== Macaca mulatta RNASE1 pancreatic ribonuclease ==

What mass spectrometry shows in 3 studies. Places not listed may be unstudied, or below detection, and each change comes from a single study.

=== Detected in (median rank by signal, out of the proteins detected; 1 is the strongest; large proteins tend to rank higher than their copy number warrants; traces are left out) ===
cerebrospinal fluid: no. 95 of 750 (1 study)
superior temporal gyrus: no. 2100 of 6000 (1 study)
frontal pole: no. 2300 of 6000 (1 study)
duodenum: no. 2500 of 5900 (1 study)
supramarginal gyrus: no. 2800 of 6200 (1 study)
hypothalamus: no. 2800 of 6100 (1 study)
lung: no. 3900 of 6200 (1 study)

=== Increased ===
albumin-depleted amniotic fluid from pregnant rhesus macaques | gestation day 135 vs day 85 | 1.6× (n=7)